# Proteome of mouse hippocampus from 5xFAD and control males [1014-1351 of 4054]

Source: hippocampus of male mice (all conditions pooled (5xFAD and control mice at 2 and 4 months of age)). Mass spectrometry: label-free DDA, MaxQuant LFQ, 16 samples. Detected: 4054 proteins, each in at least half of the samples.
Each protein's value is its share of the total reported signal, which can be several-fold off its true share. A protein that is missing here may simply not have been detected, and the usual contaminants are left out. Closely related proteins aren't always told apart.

gene name	accession	protein	amount (ppm)	seen in
Mtch1	Q791T5	Mitochondrial carrier homolog 1	140	16/16
Stx12	Q9ER00	Syntaxin-12	140	16/16
Cd47	Q61735	Leukocyte surface antigen CD47	140	16/16
Slc25a23	Q6GQS1	Mitochondrial adenyl nucleotide antiporter SLC25A23	140	16/16
Gripap1	Q8VD04	GRIP1-associated protein 1	140	16/16
Gabra1	P62812	Gamma-aminobutyric acid receptor subunit alpha-1	140	16/16
Agl	F8VPN4	Glycogen debranching enzyme	140	16/16
Vars1	Q9Z1Q9	Valine--tRNA ligase	140	16/16
Gnas	P63094	Guanine nucleotide-binding protein G(s) subunit alpha isoforms short	140	16/16
Txnrd1	Q9JMH6	Thioredoxin reductase 1, cytoplasmic	140	16/16
Gabbr2	Q80T41	Gamma-aminobutyric acid type B receptor subunit 2	140	16/16
Rpl23a	P62751	Large ribosomal subunit protein uL23	140	16/16
Cntnap2	Q9CPW0	Contactin-associated protein-like 2	140	16/16
Twf1	Q91YR1	Twinfilin-1	140	16/16
Sar1a	P36536	Small COPII coat GTPase SAR1A	140	16/16
Adam23	Q9R1V7	Disintegrin and metalloproteinase domain-containing protein 23	140	16/16
Fech	P22315	Ferrochelatase, mitochondrial	140	16/16
Brk1	Q91VR8	Protein BRICK1	140	16/16
Syngr1	O55100	Synaptogyrin-1	140	16/16
Eif4h	Q9WUK2	Eukaryotic translation initiation factor 4H	140	16/16
Gps1	Q99LD4	COP9 signalosome complex subunit 1	140	16/16
Ppib	P24369	Peptidyl-prolyl cis-trans isomerase B	140	16/16
Uqcr10	Q8R1I1	Cytochrome b-c1 complex subunit 9	140	16/16
Dock4	P59764	Dedicator of cytokinesis protein 4	140	16/16
Snap47	Q8R570	Synaptosomal-associated protein 47	140	16/16
Acat2	Q8CAY6	Acetyl-CoA acetyltransferase, cytosolic	140	16/16
Ube2m	P61082	NEDD8-conjugating enzyme Ubc12	140	16/16
Scai	Q8C8N2	Protein SCAI	140	16/16
Hdhd2	Q3UGR5	Haloacid dehalogenase-like hydrolase domain-containing protein 2	140	16/16
Kctd12	Q6WVG3	BTB/POZ domain-containing protein KCTD12	140	16/16
Ncs1	Q8BNY6	Neuronal calcium sensor 1	140	16/16
Gmfb	Q9CQI3	Glia maturation factor beta	140	16/16
Acaa2	Q8BWT1	3-ketoacyl-CoA thiolase, mitochondrial	140	16/16
Cdc37	Q61081	Hsp90 co-chaperone Cdc37	130	16/16
Septin4	P28661	Septin-4	130	16/16
Ndufb5	Q9CQH3	NADH dehydrogenase [ubiquinone] 1 beta subcomplex subunit 5, mitochondrial	130	16/16
Arf5	P84084	ADP-ribosylation factor 5	130	16/16
S100b	P50114	Protein S100-B	130	16/16
Septin2	P42208	Septin-2	130	16/16
Por	P37040	NADPH--cytochrome P450 reductase	130	16/16
Mpst	Q99J99	3-mercaptopyruvate sulfurtransferase	130	16/16
Mcu	Q3UMR5	Calcium uniporter protein, mitochondrial	130	16/16
Ap1g1	P22892	AP-1 complex subunit gamma-1	130	16/16
Ndufa12	Q7TMF3	NADH dehydrogenase [ubiquinone] 1 alpha subcomplex subunit 12	130	16/16
Ppm1a	P49443	Protein phosphatase 1A	130	16/16
Ipo7	Q9EPL8	Importin-7	130	16/16
Rps17	P63276	Small ribosomal subunit protein eS17	130	16/16
Rpl34	Q9D1R9	Large ribosomal subunit protein eL34	130	16/16
Ndufa7	Q9Z1P6	NADH dehydrogenase [ubiquinone] 1 alpha subcomplex subunit 7	130	16/16
Sugt1	Q9CX34	Protein SGT1 homolog	130	16/16
Phactr1	Q2M3X8	Phosphatase and actin regulator 1	130	16/16
Synpr	Q8BGN8	Synaptoporin	130	16/16
H2az2/H2az1	Q3THW5	Histone H2A.V	130	16/16
Ptpn11	P35235	Tyrosine-protein phosphatase non-receptor type 11	130	16/16
Snx12	O70493	Sorting nexin-12	130	16/16
Cyria	Q8BHZ0	CYFIP-related Rac1 interactor A	130	16/16
Copa	Q8CIE6	Coatomer subunit alpha	130	16/16
Rpl18a	P62717	Large ribosomal subunit protein eL20	130	16/16
Psmb6	Q60692	Proteasome subunit beta type-6	130	16/16
Sacm1l	Q9EP69	Phosphatidylinositol-3-phosphatase SAC1	130	16/16
Rps13	P62301	Small ribosomal subunit protein uS15	130	16/16
Grin2a	P35436	Glutamate receptor ionotropic, NMDA 2A	130	16/16
Myo6	Q64331	Unconventional myosin-VI	130	16/16
Copb1	Q9JIF7	Coatomer subunit beta	130	16/16
Gad1	P48318	Glutamate decarboxylase 1	130	16/16
Rps5	P97461	Small ribosomal subunit protein uS7	130	16/16
Ptprs	B0V2N1	Receptor-type tyrosine-protein phosphatase S	130	16/16
Ube2o	Q6ZPJ3	(E3-independent) E2 ubiquitin-conjugating enzyme UBE2O	130	16/16
Chgb	P16014	Secretogranin-1	130	16/16
Brsk1	Q5RJI5	Serine/threonine-protein kinase BRSK1	130	16/16
Eef1d	F6ZFU0	Elongation factor 1-delta	130	16/16
Atp5mf	P56135	ATP synthase F(0) complex subunit f, mitochondrial	130	16/16
Cnr1	P47746	Cannabinoid receptor 1	130	16/16
Prep	Q9QUR6	Prolyl endopeptidase	130	16/16
Xpo1	Q6P5F9	Exportin-1	130	16/16
Chmp4b	Q9D8B3	Charged multivesicular body protein 4b	130	16/16
Nmt1	O70310	Glycylpeptide N-tetradecanoyltransferase 1	130	16/16
Spr	Q64105	Sepiapterin reductase	130	16/16
Trim28	Q62318	Transcription intermediary factor 1-beta	130	16/16
Ndrg4	Q8BTG7	Protein NDRG4	130	16/16
Pde1b	Q01065	Dual specificity calcium/calmodulin-dependent 3',5'-cyclic nucleotide phosphodiesterase 1B	130	16/16
Rpl30	P62889	Large ribosomal subunit protein eL30	130	16/16
Ppm1h	Q3UYC0	Protein phosphatase 1H	130	16/16
Hp1bp3	Q3TEA8	Heterochromatin protein 1-binding protein 3	130	16/16
Iqgap2	Q3UQ44	Ras GTPase-activating-like protein IQGAP2	130	16/16
Mtor	Q9JLN9	Serine/threonine-protein kinase mTOR	130	16/16
Gpx4	O70325	Phospholipid hydroperoxide glutathione peroxidase GPX4	130	16/16
Chordc1	Q9D1P4	Cysteine and histidine-rich domain-containing protein 1	130	16/16
Rpl21	O09167	Large ribosomal subunit protein eL21	130	16/16
Cpne4	Q8BLR2	Copine-4	130	16/16
Actr1b	Q8R5C5	Beta-centractin	130	16/16
Hepacam	Q640R3	Hepatic and glial cell adhesion molecule	130	16/16
Ass1	P16460	Argininosuccinate synthase	120	16/16
Dlgap1	Q9D415	Disks large-associated protein 1	120	16/16
Eif2s3x	Q9Z0N1	Eukaryotic translation initiation factor 2 subunit 3, X-linked	120	16/16
Lypla2	Q9WTL7	Acyl-protein thioesterase 2	120	16/16
Ahcyl2	Q68FL4	Putative adenosylhomocysteinase 3	120	16/16
Btbd8	D3YUB6	BTB/POZ domain-containing protein 8	120	16/16
Glrx3	Q9CQM9	Glutaredoxin-3	120	16/16
Tecr	Q9CY27	Very-long-chain enoyl-CoA reductase	120	16/16
Gnai2	P08752	Guanine nucleotide-binding protein G(i) subunit alpha-2	120	16/16
Tubb6	Q922F4	Tubulin beta-6 chain	120	14/16
Nckipsd	Q9ESJ4	NCK-interacting protein with SH3 domain	120	16/16
Gna13	P27601	Guanine nucleotide-binding protein subunit alpha-13	120	16/16
Slc12a2	P55012	Solute carrier family 12 member 2	120	16/16
Maob	Q8BW75	Amine oxidase [flavin-containing] B	120	16/16
Slc6a17	Q8BJI1	Sodium-dependent neutral amino acid transporter SLC6A17	120	16/16
Gsto1	O09131	Glutathione S-transferase omega-1	120	16/16
Sumo2	P61957	Small ubiquitin-related modifier 2	120	16/16
Tardbp	Q921F2	TAR DNA-binding protein 43	120	16/16
Ube2l3	P68037	Ubiquitin-conjugating enzyme E2 L3	120	16/16
Grm2	Q14BI2	Metabotropic glutamate receptor 2	120	16/16
Sec22b	O08547	Vesicle-trafficking protein SEC22b	120	16/16
Lxn	P70202	Latexin	120	16/16
Strn4	P58404	Striatin-4	120	16/16
Gng3	P63216	Guanine nucleotide-binding protein G(I)/G(S)/G(O) subunit gamma-3	120	16/16
Rpsa	P14206	Small ribosomal subunit protein uS2	120	16/16
Atp1b3	P97370	Sodium/potassium-transporting ATPase subunit beta-3	120	16/16
Ppme1	Q8BVQ5	Protein phosphatase methylesterase 1	120	16/16
Nudt3	Q9JI46	Diphosphoinositol polyphosphate phosphohydrolase 1	120	16/16
Strn	O55106	Striatin	120	16/16
Acot9/Acot10	Q9R0X4	Acyl-coenzyme A thioesterase 9, mitochondrial	120	16/16
Pip4k2c	Q91XU3	Phosphatidylinositol 5-phosphate 4-kinase type-2 gamma	120	16/16
Skt	A2AQ25	Sickle tail protein	120	16/16
Ehd1	Q9WVK4	EH domain-containing protein 1	120	16/16
Rpl32	P62911	Large ribosomal subunit protein eL32	120	16/16
Ppp1r9a	Q7TN74	Neurabin-1	120	16/16
Cops3	O88543	COP9 signalosome complex subunit 3	120	16/16
Capn2	O08529	Calpain-2 catalytic subunit	120	16/16
Sec31a	Q3UPL0	Protein transport protein Sec31A	120	16/16
Rpl11	Q9CXW4	Large ribosomal subunit protein uL5	120	16/16
Vps13c	Q8BX70	Intermembrane lipid transfer protein VPS13C	120	16/16
Arhgef7	Q9ES28	Rho guanine nucleotide exchange factor 7	120	16/16
Dusp3	Q9D7X3	Dual specificity protein phosphatase 3	120	16/16
Farp1	F8VPU2	FERM, ARHGEF and pleckstrin domain-containing protein 1	120	16/16
Pccb	Q99MN9	Propionyl-CoA carboxylase beta chain, mitochondrial	120	16/16
Plpbp	Q9Z2Y8	Pyridoxal phosphate homeostasis protein	120	16/16
Cadm1	Q8R5M8	Cell adhesion molecule 1	120	16/16
Trio	Q0KL02	Triple functional domain protein	120	16/16
Maoa	Q64133	Amine oxidase [flavin-containing] A	120	16/16
Ppp2r5e	Q61151	Serine/threonine-protein phosphatase 2A 56 kDa regulatory subunit epsilon isoform	120	16/16
Lingo1	Q9D1T0	Leucine-rich repeat and immunoglobulin-like domain-containing nogo receptor-interacting protein 1	120	16/16
Chl1	P70232	Neural cell adhesion molecule L1-like protein	120	16/16
Tnks1bp1	P58871	182 kDa tankyrase-1-binding protein	120	16/16
Mtnd4	P03911	NADH-ubiquinone oxidoreductase chain 4	120	16/16
Arhgap32	Q811P8	Rho GTPase-activating protein 32	120	16/16
Appl1	Q8K3H0	DCC-interacting protein 13-alpha	120	16/16
Snx27	Q3UHD6	Sorting nexin-27	120	16/16
Ablim1	Q8K4G5	Actin-binding LIM protein 1	120	16/16
Clybl	Q8R4N0	Citramalyl-CoA lyase, mitochondrial	120	16/16
Hspg2	E9PZ16	Basement membrane-specific heparan sulfate proteoglycan core protein	120	16/16
Ktn1	A0A087WNW3	Kinectin 1	120	16/16
Cadm4	Q8R464	Cell adhesion molecule 4	120	16/16
Cep170	Q6A065	Centrosomal protein of 170 kDa	120	16/16
Gmps	Q3THK7	GMP synthase [glutamine-hydrolyzing]	120	16/16
Nap1l4	Q78ZA7	Nucleosome assembly protein 1-like 4	110	16/16
Prepl	Q8C167	Prolyl endopeptidase-like	110	16/16
Kars1	Q99MN1	Lysine--tRNA ligase	110	16/16
Src	P05480	Proto-oncogene tyrosine-protein kinase Src	110	16/16
Adcy9	P51830	Adenylate cyclase type 9	110	16/16
Smap1	Q91VZ6	Stromal membrane-associated protein 1	110	16/16
Hip1r	Q9JKY5	Huntingtin-interacting protein 1-related protein	110	16/16
Slc25a1	Q8JZU2	Tricarboxylate transport protein, mitochondrial	110	16/16
Syne1	Q6ZWR6	Nesprin-1	110	16/16
C1qbp	O35658	Complement component 1 Q subcomponent-binding protein, mitochondrial	110	16/16
Acad9	Q8JZN5	Complex I assembly factor ACAD9, mitochondrial	110	16/16
Rab4a	P56371	Ras-related protein Rab-4A	110	16/16
Gas7	Q60780	Growth arrest-specific protein 7	110	16/16
Psmb7	P70195	Proteasome subunit beta type-7	110	16/16
Cacybp	Q9CXW3	Calcyclin-binding protein	110	16/16
Gria3	B0QZW1	Glutamate receptor	110	16/16
Oat	P29758	Ornithine aminotransferase, mitochondrial	110	16/16
Ccdc177	Q3UHB8	Coiled-coil domain-containing protein 177	110	16/16
Syncrip	Q7TMK9	Heterogeneous nuclear ribonucleoprotein Q	110	16/16
Pgd	Q9DCD0	6-phosphogluconate dehydrogenase, decarboxylating	110	16/16
S100a1	P56565	Protein S100-A1	110	16/16
Cep170b	Q80U49	Centrosomal protein of 170 kDa protein B	110	16/16
Afdn	Q9QZQ1	Afadin	110	16/16
Ppa2	Q91VM9	Inorganic pyrophosphatase 2, mitochondrial	110	16/16
Inpp4a	Q9EPW0	Inositol polyphosphate-4-phosphatase type I A	110	16/16
Nars1	Q8BP47	Asparagine--tRNA ligase, cytoplasmic	110	16/16
Psmd7	P26516	26S proteasome non-ATPase regulatory subunit 7	110	16/16
Clic4	Q9QYB1	Chloride intracellular channel protein 4	110	16/16
Rpl9	P51410	Large ribosomal subunit protein uL6	110	16/16
Hspa1a/Hspa1b	Q61696	Heat shock 70 kDa protein 1A	110	16/16
Rab3gap1	Q80UJ7	Rab3 GTPase-activating protein catalytic subunit	110	16/16
Cttnbp2	B9EJA2	Cortactin-binding protein 2	110	16/16
Ptma	P26350	Prothymosin alpha	110	16/16
Epm2aip1	Q8VEH5	EPM2A-interacting protein 1	110	16/16
Mat2a	Q3THS6	S-adenosylmethionine synthase isoform type-2	110	16/16
Sec23a	Q01405	Protein transport protein Sec23A	110	16/16
Ap3m2	Q8R2R9	AP-3 complex subunit mu-2	110	16/16
Ndufa11	Q9D8B4	NADH dehydrogenase [ubiquinone] 1 alpha subcomplex subunit 11	110	16/16
Cdh2	P15116	Cadherin-2	110	16/16
Mt1	P02802	Metallothionein-1	110	16/16
Exoc4	O35382	Exocyst complex component 4	110	16/16
Kif5b	Q61768	Kinesin-1 heavy chain	110	16/16
Timm44	O35857	Mitochondrial import inner membrane translocase subunit TIM44	110	16/16
Ttc7b	E9Q6P5	Tetratricopeptide repeat protein 7B	110	16/16
Mfn2	Q80U63	Mitofusin-2	110	16/16
Rpl24	Q8BP67	Large ribosomal subunit protein eL24	110	16/16
Psma2	P49722	Proteasome subunit alpha type-2	110	16/16
Rpl31	P62900	Large ribosomal subunit protein eL31	110	16/16
Pzp	Q61838	Pregnancy zone protein	110	16/16
Rida	P52760	2-iminobutanoate/2-iminopropanoate deaminase	110	16/16
Cops6	O88545	COP9 signalosome complex subunit 6	110	16/16
Sec14l2	Q99J08	SEC14-like protein 2	110	16/16
Rapgef4	Q9EQZ6	Rap guanine nucleotide exchange factor 4	110	16/16
Mapk10	Q61831	Mitogen-activated protein kinase 10	110	16/16
Cox7c	P17665	Cytochrome c oxidase subunit 7C, mitochondrial	110	12/16
Cacna2d3	Q9Z1L5	Voltage-dependent calcium channel subunit alpha-2/delta-3	110	16/16
Psma4	Q9R1P0	Proteasome subunit alpha type-4	110	16/16
Prpsap2	Q8R574	Phosphoribosyl pyrophosphate synthase-associated protein 2	110	16/16
Tbc1d24	Q3UUG6	TBC1 domain family member 24	110	16/16
Dlgap3	Q6PFD5	Disks large-associated protein 3	110	16/16
Kcnma1	Q08460	Calcium-activated potassium channel subunit alpha-1	110	16/16
Usp7	Q6A4J8	Ubiquitin carboxyl-terminal hydrolase 7	110	16/16
Ablim2	Q8BL65	Actin-binding LIM protein 2	110	16/16
Sparcl1	P70663	SPARC-like protein 1	110	16/16
Tanc1	Q0VGY8	Protein TANC1	110	16/16
Psmc3	O88685	26S proteasome regulatory subunit 6A	110	16/16
Hsd17b4	P51660	Peroxisomal multifunctional enzyme type 2	110	16/16
Plxna1	P70206	Plexin-A1	110	16/16
Gabrb2	P63137	Gamma-aminobutyric acid receptor subunit beta-2	110	16/16
Synm	Q70IV5	Synemin	110	13/16
Myl12b	Q3THE2	Myosin regulatory light chain 12B	110	16/16
Erp44	Q9D1Q6	Endoplasmic reticulum resident protein 44	110	16/16
Ssb	P32067	Lupus La protein homolog	110	16/16
Shisa7	Q8C3Q5	Protein shisa-7	110	16/16
Ykt6	Q9CQW1	Synaptobrevin homolog YKT6	110	16/16
Pdia6	Q922R8	Protein disulfide-isomerase A6	110	16/16
Slk	O54988	STE20-like serine/threonine-protein kinase	110	16/16
Adam11	Q9R1V4	Disintegrin and metalloproteinase domain-containing protein 11	100	16/16
Rnpep	Q8VCT3	Aminopeptidase B	100	16/16
C2cd2l	Q80X80	Phospholipid transfer protein C2CD2L	100	16/16
Ilf3	Q9Z1X4	Interleukin enhancer-binding factor 3	100	16/16
Cops5	O35864	COP9 signalosome complex subunit 5	100	16/16
Lgals1	P16045	Galectin-1	100	16/16
Nf1	Q04690	Neurofibromin	100	16/16
Wfs1	P56695	Wolframin	100	16/16
Slc24a2	Q8BUN9	Sodium/potassium/calcium exchanger 2	100	16/16
Phpt1	Q9DAK9	14 kDa phosphohistidine phosphatase	100	16/16
Rpl28	P41105	Large ribosomal subunit protein eL28	100	16/16
Flna	Q8BTM8	Filamin-A	100	16/16
Glg1	Q61543	Golgi apparatus protein 1	100	16/16
Rab3gap2	Q8BMG7	Rab3 GTPase-activating protein non-catalytic subunit	100	16/16
Pak3	Q61036	Serine/threonine-protein kinase PAK 3	100	16/16
Stum	Q0VBF8	Protein stum homolog	100	16/16
Ptbp2	Q91Z31	Polypyrimidine tract-binding protein 2	100	16/16
Mars1	Q68FL6	Methionine--tRNA ligase, cytoplasmic	100	16/16
Cyfip1	Q7TMB8	Cytoplasmic FMR1-interacting protein 1	100	16/16
Ndufb6	Q3UIU2	NADH dehydrogenase [ubiquinone] 1 beta subcomplex subunit 6	100	16/16
Nfs1	Q9Z1J3	Cysteine desulfurase	100	16/16
Ctsd	P18242	Cathepsin D	100	16/16
Lamb2	Q61292	Laminin subunit beta-2	100	16/16
Sgta	Q8BJU0	Small glutamine-rich tetratricopeptide repeat-containing protein alpha	100	16/16
Psmb2	Q9R1P3	Proteasome subunit beta type-2	100	16/16
Hnrnpll	Q921F4	Heterogeneous nuclear ribonucleoprotein L-like	100	16/16
Arhgap39	P59281	Rho GTPase-activating protein 39	100	16/16
Aco1	P28271	Cytoplasmic aconitate hydratase	100	16/16
Eif3c	Q8R1B4	Eukaryotic translation initiation factor 3 subunit C	100	16/16
Dgkb	Q6NS52	Diacylglycerol kinase beta	100	16/16
Atp5mj	P56379	ATP synthase F(0) complex subunit j, mitochondrial	99	10/16
Crk	Q64010	Adapter molecule crk	99	16/16
Dync1i2	O88487	Cytoplasmic dynein 1 intermediate chain 2	99	16/16
Cryz	P47199	Quinone oxidoreductase	99	16/16
Psmb3	Q9R1P1	Proteasome subunit beta type-3	99	16/16
Upf1	Q9EPU0	Regulator of nonsense transcripts 1	99	16/16
Fn3krp	Q8K274	Ketosamine-3-kinase	99	16/16
Ndufb9	Q9CQJ8	NADH dehydrogenase [ubiquinone] 1 beta subcomplex subunit 9	99	16/16
Slc27a1	Q60714	Long-chain fatty acid transport protein 1	98	16/16
Ubxn6	Q99PL6	UBX domain-containing protein 6	98	16/16
Bphl	Q8R164	Serine hydrolase BPHL	98	16/16
Plaa	P27612	Phospholipase A-2-activating protein	98	16/16
Syt7	Q9R0N7	Synaptotagmin-7	98	16/16
Ak3	Q9WTP7	GTP:AMP phosphotransferase AK3, mitochondrial	98	16/16
Rbbp9	O88851	Serine hydrolase RBBP9	98	16/16
Dnpep	Q9Z2W0	Aspartyl aminopeptidase	97	16/16
Usp14	Q9JMA1	Ubiquitin carboxyl-terminal hydrolase 14	97	16/16
Mccc2	Q3ULD5	Methylcrotonoyl-CoA carboxylase beta chain, mitochondrial	97	16/16
Acadvl	P50544	Very long-chain specific acyl-CoA dehydrogenase, mitochondrial	97	16/16
Pdap1	Q3UHX2	28 kDa heat- and acid-stable phosphoprotein	97	16/16
Paics	Q9DCL9	Bifunctional phosphoribosylaminoimidazole carboxylase/phosphoribosylaminoimidazole succinocarboxamide synthetase	97	16/16
Tbcb	Q9D1E6	Tubulin-folding cofactor B	97	16/16
Scg2	Q03517	Secretogranin-2	97	16/16
Ap1m1	P35585	AP-1 complex subunit mu-1	97	16/16
Fis1	Q9CQ92	Mitochondrial fission 1 protein	97	16/16
Gmpr	Q9DCZ1	GMP reductase 1	97	16/16
Atxn10	P28658	Ataxin-10	96	16/16
Shisa6	F6VQZ6	Shisa family member 6	96	16/16
Cbr3	Q8K354	Carbonyl reductase [NADPH] 3	96	16/16
Dgkg	Q91WG7	Diacylglycerol kinase gamma	96	16/16
Hacd3	Q8K2C9	Very-long-chain (3R)-3-hydroxyacyl-CoA dehydratase 3	96	16/16
Nceh1	Q8BLF1	Neutral cholesterol ester hydrolase 1	96	16/16
Camk4	P08414	Calcium/calmodulin-dependent protein kinase type IV	96	16/16
Fdps	Q920E5	Farnesyl pyrophosphate synthase	96	16/16
Elavl4	Q61701	ELAV-like protein 4	96	16/16
Lrpap1	P55302	Alpha-2-macroglobulin receptor-associated protein	96	16/16
Tceal3	Q8R0A5	Transcription elongation factor A protein-like 3	95	16/16
Ppp1r12a	Q9DBR7	Protein phosphatase 1 regulatory subunit 12A	95	16/16
Mpp3	O88910	MAGUK p55 subfamily member 3	95	16/16
Prkar1a	Q9DBC7	cAMP-dependent protein kinase type I-alpha regulatory subunit	95	16/16
Smarcc2	Q6PDG5	SWI/SNF complex subunit SMARCC2	95	16/16
Pcyox1	Q9CQF9	Prenylcysteine oxidase 1	95	16/16
Rbm14	Q8C2Q3	RNA-binding protein 14	94	16/16
Prmt1	Q9JIF0	Protein arginine N-methyltransferase 1	94	16/16
Farsa	Q8C0C7	Phenylalanine--tRNA ligase alpha subunit	94	16/16
Ndufb8	Q9D6J5	NADH dehydrogenase [ubiquinone] 1 beta subcomplex subunit 8, mitochondrial	94	16/16
Armc6	Q8BNU0	Armadillo repeat-containing protein 6	94	16/16
Snx2	Q9CWK8	Sorting nexin-2	94	16/16
Vps52	Q8C754	Vacuolar protein sorting-associated protein 52 homolog	94	16/16
Pcyt2	Q922E4	Ethanolamine-phosphate cytidylyltransferase	94	16/16
Coq9	Q8K1Z0	Ubiquinone biosynthesis protein COQ9, mitochondrial	94	16/16
Alad	P10518	Delta-aminolevulinic acid dehydratase	94	16/16
Setd7	Q8VHL1	Histone-lysine N-methyltransferase SETD7	94	16/16
Eif4g3	Q80XI3	Eukaryotic translation initiation factor 4 gamma 3	94	16/16
Sh3bgrl	Q9JJU8	Adapter Sh3bgrl	93	16/16
Ndufv3	Q3U422	NADH:ubiquinone oxidoreductase core subunit V3	93	16/16
Agfg1	Q8K2K6	Arf-GAP domain and FG repeat-containing protein 1	93	16/16
Hnrnph2	P70333	Heterogeneous nuclear ribonucleoprotein H2	93	16/16
Arfgef2	A2A5R2	Brefeldin A-inhibited guanine nucleotide-exchange protein 2	93	16/16
Gsn	P13020	Gelsolin	93	16/16
Ppp1cb	P62141	Serine/threonine-protein phosphatase PP1-beta catalytic subunit	92	16/16
Nos1	Q9Z0J4	Nitric oxide synthase 1	92	16/16
Hnrnpab	Q99020	Heterogeneous nuclear ribonucleoprotein A/B	92	16/16
Psmd12	Q9D8W5	26S proteasome non-ATPase regulatory subunit 12	92	16/16
Set	Q9EQU5	Protein SET	92	16/16
Efr3b	Q6ZQ18	Protein EFR3 homolog B	92	16/16
Rpl19	P84099	Large ribosomal subunit protein eL19	92	16/16
Get3	O54984	ATPase GET3	91	16/16
Prkcsh	O08795	Glucosidase 2 subunit beta	91	16/16
Dync1li2	Q6PDL0	Cytoplasmic dynein 1 light intermediate chain 2	91	16/16
Rpl18	P35980	Large ribosomal subunit protein eL18	91	16/16
Xpnpep1	Q6P1B1	Xaa-Pro aminopeptidase 1	91	16/16
Vps51	Q3UVL4	Vacuolar protein sorting-associated protein 51 homolog	91	16/16
Ddx6	P54823	Probable ATP-dependent RNA helicase DDX6	91	16/16
Osbp	Q3B7Z2	Oxysterol-binding protein 1	91	16/16
Eef1b	O70251	Elongation factor 1-beta	91	16/16